Trypanosoma brucei Tb927.9.1970 (syntaxin binding protein 1, putative)

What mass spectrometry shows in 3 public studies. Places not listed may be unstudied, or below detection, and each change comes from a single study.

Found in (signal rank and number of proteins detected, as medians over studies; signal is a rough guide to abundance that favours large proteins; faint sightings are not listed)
bloodstream form  #1200 of 3900 (1 study)
cultured cells  #1800 of 3800 (2 studies, 1400 to 2200)

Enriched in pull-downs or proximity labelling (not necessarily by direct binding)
CARP3-BirA* proximity labelling vs control [streptavidin pull-downs from Trypanosoma brucei bloodstream forms]: quantified only in CARP3-BirA* (n=3)